== Uncharacterized protein (CHLRE_09g406600v5) in Chlamydomonas reinhardtii ==

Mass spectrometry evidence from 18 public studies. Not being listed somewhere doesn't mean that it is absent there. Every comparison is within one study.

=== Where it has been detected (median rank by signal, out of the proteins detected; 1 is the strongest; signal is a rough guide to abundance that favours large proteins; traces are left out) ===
  cultured cells; no. 640 of 2300 (15 studies, middle half 510 to 790)

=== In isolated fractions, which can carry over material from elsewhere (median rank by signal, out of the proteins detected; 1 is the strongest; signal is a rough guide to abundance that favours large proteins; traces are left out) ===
  cultured cells, thylakoids; no. 340 of 2200 (1 study)
  cultured cells, extracellular vesicles; no. 340 of 1400 (1 study)

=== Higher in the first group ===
  very low CO2 (24 h) vs high CO2, in wild type [Chlamydomonas reinhardtii CC-4349 cells grown photoautotrophically]: 2.9-fold (n=6)

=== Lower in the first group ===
  high light for 24 h vs normal light [Chlamydomonas reinhardtii cells grown photoautotrophically in TP medium (strains CC-124, CC-125 and CC-4375 IFT46::YFP)]: 1.6-fold (n=12)